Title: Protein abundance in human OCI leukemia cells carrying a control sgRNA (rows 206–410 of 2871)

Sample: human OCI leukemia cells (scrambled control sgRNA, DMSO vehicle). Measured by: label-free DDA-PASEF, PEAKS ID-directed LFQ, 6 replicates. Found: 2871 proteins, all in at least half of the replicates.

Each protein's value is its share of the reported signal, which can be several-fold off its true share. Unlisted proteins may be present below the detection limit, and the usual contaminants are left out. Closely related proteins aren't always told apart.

gene_name,description,share (ppm),detected_in
PRDX5,"Peroxiredoxin-5, mitochondrial",1100,6/6
MATR3,Matrin-3,1100,6/6
PDCD6IP,Programmed cell death 6-interacting protein,1100,6/6
ABRACL,Costars family protein ABRACL,1100,6/6
ARPC1B,Actin-related protein 2/3 complex subunit 1B,1100,6/6
ERH,Enhancer of rudimentary homolog,1100,6/6
SYNCRIP,Heterogeneous nuclear ribonucleoprotein Q,1100,6/6
LMNB1,Lamin-B1,1100,6/6
LGALS1,Galectin-1,1000,6/6
RPS4Y2,"Small ribosomal subunit protein eS4, Y isoform 2",1000,6/6
EIF2S3,Eukaryotic translation initiation factor 2 subunit 3,1000,6/6
FKBP4,Peptidyl-prolyl cis-trans isomerase FKBP4,1000,6/6
HYOU1,Hypoxia up-regulated protein 1,1000,6/6
EZR,Ezrin,1000,6/6
SLC25A5,ADP/ATP translocase 2,1000,6/6
TOP2A,DNA topoisomerase 2-alpha,1000,6/6
RPL15,Large ribosomal subunit protein eL15,1000,6/6
PSMA6,Proteasome subunit alpha type-6,1000,6/6
MCM6,DNA replication licensing factor MCM6,1000,6/6
EIF5A,Eukaryotic translation initiation factor 5A-1,1000,6/6
LRPAP1,Alpha-2-macroglobulin receptor-associated protein,990,6/6
ARPC5,Actin-related protein 2/3 complex subunit 5,990,6/6
PRDX3,"Thioredoxin-dependent peroxide reductase, mitochondrial",990,6/6
EIF4A3,Eukaryotic initiation factor 4A-III,980,6/6
PDCD5,Programmed cell death protein 5,980,6/6
RPL28,Large ribosomal subunit protein eL28,980,6/6
SUB1,Activated RNA polymerase II transcriptional coactivator p15,980,6/6
SMC3,Structural maintenance of chromosomes protein 3,970,6/6
RPL24,Large ribosomal subunit protein eL24,970,6/6
VIM,Vimentin,970,6/6
MTHFD1,"C-1-tetrahydrofolate synthase, cytoplasmic",970,6/6
PHGDH,D-3-phosphoglycerate dehydrogenase,960,6/6
RPL37A,Large ribosomal subunit protein eL43,960,6/6
MCM7,DNA replication licensing factor MCM7,950,6/6
ACTN4,Alpha-actinin-4,950,6/6
MDH1,"Malate dehydrogenase, cytoplasmic",920,6/6
ACTL8,Actin-like protein 8,920,6/6
PLEC,Plectin,910,6/6
CLTC,Clathrin heavy chain 1,910,6/6
RPL18A,Large ribosomal subunit protein eL20,910,6/6
RPS15A,Small ribosomal subunit protein uS8,900,6/6
UBE2I,SUMO-conjugating enzyme UBC9,890,6/6
SRP14,Signal recognition particle 14 kDa protein,890,6/6
ARHGDIA,Rho GDP-dissociation inhibitor 1,890,6/6
RPL21,Large ribosomal subunit protein eL21,890,6/6
SRSF2,Serine/arginine-rich splicing factor 2,890,6/6
GSTO1,Glutathione S-transferase omega-1,890,6/6
FUS,RNA-binding protein FUS,880,6/6
ANXA2P2,Putative annexin A2-like protein,880,6/6
CAT,Catalase,880,6/6
PSMC2,26S proteasome regulatory subunit 7,870,6/6
ARCN1,Coatomer subunit delta,850,6/6
MAP4,Microtubule-associated protein 4,850,6/6
SERPINB1,Leukocyte elastase inhibitor,850,6/6
TPM3,Tropomyosin alpha-3 chain,840,6/6
MAPRE1,Microtubule-associated protein RP/EB family member 1,840,6/6
RPLP0P6,Putative ribosomal protein uL10-like,840,6/6
U2AF2,Splicing factor U2AF 65 kDa subunit,840,6/6
MCM3,DNA replication licensing factor MCM3,830,6/6
RPS15,Small ribosomal subunit protein uS19,820,6/6
DDX5,Probable ATP-dependent RNA helicase DDX5,820,6/6
HNRNPA1L2,Heterogeneous nuclear ribonucleoprotein A1-like 2,820,4/6
SF3B1,Splicing factor 3B subunit 1,810,6/6
RPS5,Small ribosomal subunit protein uS7,810,6/6
YWHAG,14-3-3 protein gamma,800,6/6
LAMP1,Lysosome-associated membrane glycoprotein 1,800,6/6
MCM4,DNA replication licensing factor MCM4,790,6/6
YARS1,"Tyrosine--tRNA ligase, cytoplasmic",790,6/6
PABPC1,Polyadenylate-binding protein 1,790,6/6
EEF1G,Elongation factor 1-gamma,790,6/6
NFS1,Cysteine desulfurase,790,6/6
BANF1,Barrier-to-autointegration factor,780,6/6
EIF5A2,Eukaryotic translation initiation factor 5A-2,780,6/6
NACA,"Nascent polypeptide-associated complex subunit alpha, muscle-specific form",780,6/6
VASP,Vasodilator-stimulated phosphoprotein,760,6/6
LMNA,Prelamin-A/C,750,6/6
WDR1,WD repeat-containing protein 1,750,6/6
DDX21,Nucleolar RNA helicase 2,750,6/6
PRKDC,DNA-dependent protein kinase catalytic subunit,750,6/6
RNH1,Ribonuclease inhibitor,750,6/6
SNRPD3,Small nuclear ribonucleoprotein Sm D3,740,6/6
RPL36,Large ribosomal subunit protein eL36,740,6/6
PPP1CC,Serine/threonine-protein phosphatase PP1-gamma catalytic subunit,740,6/6
PARK7,Parkinson disease protein 7,740,6/6
RBMX,"RNA-binding motif protein, X chromosome",740,6/6
TPD52L2,Tumor protein D54,740,6/6
MACROH2A1,Core histone macro-H2A.1,740,6/6
EIF2S3B,Eukaryotic translation initiation factor 2 subunit 3B,730,6/6
MYL12B,Myosin regulatory light chain 12B,730,6/6
PLEK,Pleckstrin,730,6/6
TPT1,Translationally-controlled tumor protein,720,6/6
FASN,Fatty acid synthase,710,6/6
SNRNP200,U5 small nuclear ribonucleoprotein 200 kDa helicase,710,6/6
RANGAP1,Ran GTPase-activating protein 1,710,6/6
UBA2,SUMO-activating enzyme subunit 2,710,6/6
CSRP1,Cysteine and glycine-rich protein 1,710,6/6
ATP5PO,"ATP synthase peripheral stalk subunit OSCP, mitochondrial",700,6/6
RPL18,Large ribosomal subunit protein eL18,700,6/6
HMGN1,Non-histone chromosomal protein HMG-14,700,6/6
MCM2,DNA replication licensing factor MCM2,690,6/6
PSMB1,Proteasome subunit beta type-1,690,6/6
SMC1A,Structural maintenance of chromosomes protein 1A,680,6/6
KPNB1,Importin subunit beta-1,680,6/6
EIF3C,Eukaryotic translation initiation factor 3 subunit C,670,6/6
DDX39B,Spliceosome RNA helicase DDX39B,670,6/6
ST13,Hsc70-interacting protein,670,6/6
EIF4G1,Eukaryotic translation initiation factor 4 gamma 1,670,6/6
TOP2B,DNA topoisomerase 2-beta,670,6/6
KHDRBS1,"KH domain-containing, RNA-binding, signal transduction-associated protein 1",670,6/6
FEN1,Flap endonuclease 1,670,6/6
DDB1,DNA damage-binding protein 1,670,6/6
APEX1,DNA repair nuclease/redox regulator APEX1,670,6/6
ABCF1,ATP-binding cassette sub-family F member 1,660,6/6
HNRNPUL2,Heterogeneous nuclear ribonucleoprotein U-like protein 2,660,6/6
CCT7,T-complex protein 1 subunit eta,660,6/6
RPS10,Small ribosomal subunit protein eS10,650,6/6
PRPF19,Pre-mRNA-processing factor 19,650,6/6
BCAP31,B-cell receptor-associated protein 31,640,6/6
PSME3,Proteasome activator complex subunit 3,640,6/6
PPP1CA,Serine/threonine-protein phosphatase PP1-alpha catalytic subunit,640,6/6
BCLAF1,Bcl-2-associated transcription factor 1,640,6/6
GSR,"Glutathione reductase, mitochondrial",640,6/6
PTMA,Prothymosin alpha,640,6/6
RPL29,Large ribosomal subunit protein eL29,630,6/6
EIF4B,Eukaryotic translation initiation factor 4B,630,6/6
MCM5,DNA replication licensing factor MCM5,630,6/6
FARSA,Phenylalanine--tRNA ligase alpha subunit,620,6/6
SNRPD2,Small nuclear ribonucleoprotein Sm D2,620,6/6
CAND1,Cullin-associated NEDD8-dissociated protein 1,620,6/6
ACLY,ATP-citrate synthase,620,6/6
DPYSL2,Dihydropyrimidinase-related protein 2,620,6/6
PDIA4,Protein disulfide-isomerase A4,620,6/6
TOP1,DNA topoisomerase 1,610,6/6
VCL,Vinculin,610,6/6
COX5B,"Cytochrome c oxidase subunit 5B, mitochondrial",610,6/6
EIF3CL,Eukaryotic translation initiation factor 3 subunit C-like protein,610,6/6
PGAM2,Phosphoglycerate mutase 2,600,3/6
NIT2,Omega-amidase NIT2,600,6/6
TXNDC5,Thioredoxin domain-containing protein 5,600,6/6
HMGN2,Non-histone chromosomal protein HMG-17,590,6/6
RPA1,Replication protein A 70 kDa DNA-binding subunit,590,6/6
PSMD12,26S proteasome non-ATPase regulatory subunit 12,590,6/6
GNB1,Guanine nucleotide-binding protein G(I)/G(S)/G(T) subunit beta-1,590,6/6
MYDGF,Myeloid-derived growth factor,580,6/6
IMMT,MICOS complex subunit MIC60,580,6/6
RPLP1,Large ribosomal subunit protein P1,580,6/6
TPP2,Tripeptidyl-peptidase 2,580,6/6
LASP1,LIM and SH3 domain protein 1,580,6/6
EIF5AL1,Eukaryotic translation initiation factor 5A-1-like,570,6/6
NUMA1,Nuclear mitotic apparatus protein 1,570,6/6
HNRNPA0,Heterogeneous nuclear ribonucleoprotein A0,570,6/6
RPL17,Large ribosomal subunit protein uL22,570,6/6
DNAJC8,DnaJ homolog subfamily C member 8,560,6/6
H1-0,Histone H1.0,560,6/6
BTF3,Transcription factor BTF3,560,6/6
HNRNPAB,Heterogeneous nuclear ribonucleoprotein A/B,560,6/6
LUC7L2,Putative RNA-binding protein Luc7-like 2,560,6/6
ANP32A,Acidic leucine-rich nuclear phosphoprotein 32 family member A,560,6/6
PPP1CB,Serine/threonine-protein phosphatase PP1-beta catalytic subunit,560,6/6
DUT,"Deoxyuridine 5'-triphosphate nucleotidohydrolase, mitochondrial",550,6/6
RRBP1,Ribosome-binding protein 1,550,6/6
PHB2,Prohibitin-2,550,6/6
BAZ1B,Tyrosine-protein kinase BAZ1B,550,6/6
FARSB,Phenylalanine--tRNA ligase beta subunit,550,6/6
PSMD7,26S proteasome non-ATPase regulatory subunit 7,540,6/6
PFDN1,Prefoldin subunit 1,540,6/6
TPX2,Targeting protein for Xklp2,540,6/6
CNBP,CCHC-type zinc finger nucleic acid binding protein,540,6/6
RPL35,Large ribosomal subunit protein uL29,540,6/6
EIF3A,Eukaryotic translation initiation factor 3 subunit A,530,6/6
KARS1,Lysine--tRNA ligase,530,6/6
TUBA1C,Tubulin alpha-1C chain,530,6/6
PEBP1,Phosphatidylethanolamine-binding protein 1,530,6/6
HNRNPC,Heterogeneous nuclear ribonucleoproteins C1/C2,530,6/6
NASP,Nuclear autoantigenic sperm protein,530,6/6
SNRPN,Small nuclear ribonucleoprotein-associated protein N,530,6/6
ACTN1,Alpha-actinin-1,520,6/6
PDS5A,Sister chromatid cohesion protein PDS5 homolog A,520,6/6
ARPC4,Actin-related protein 2/3 complex subunit 4,520,6/6
UGP2,UTP--glucose-1-phosphate uridylyltransferase,520,6/6
ALDH18A1,Delta-1-pyrroline-5-carboxylate synthase,520,6/6
SNRNP70,U1 small nuclear ribonucleoprotein 70 kDa,520,6/6
HCLS1,Hematopoietic lineage cell-specific protein,520,6/6
SET,Protein SET,510,6/6
RAB7A,Ras-related protein Rab-7a,510,6/6
ETFA,"Electron transfer flavoprotein subunit alpha, mitochondrial",510,6/6
EDF1,Endothelial differentiation-related factor 1,510,6/6
EIF5B,Eukaryotic translation initiation factor 5B,510,6/6
CTSA,Lysosomal protective protein,510,6/6
MAPK14,Mitogen-activated protein kinase 14,510,6/6
LCP2,Lymphocyte cytosolic protein 2,500,6/6
TCEA1,Transcription elongation factor A protein 1,500,6/6
EWSR1,RNA-binding protein EWS,500,6/6
GLRX3,Glutaredoxin-3,500,6/6
EIF3B,Eukaryotic translation initiation factor 3 subunit B,500,6/6
IDH1,Isocitrate dehydrogenase [NADP] cytoplasmic,500,6/6
ESD,S-formylglutathione hydrolase,500,6/6
PLIN3,Perilipin-3,490,6/6
PSMC3,26S proteasome regulatory subunit 6A,490,6/6
ABCE1,ATP-binding cassette sub-family E member 1,490,6/6
NUDC,Nuclear migration protein nudC,490,6/6
MAT2A,S-adenosylmethionine synthase isoform type-2,490,6/6
DDX3X,ATP-dependent RNA helicase DDX3X,490,6/6
API5,Apoptosis inhibitor 5,480,6/6
PRRC2C,Protein PRRC2C,480,6/6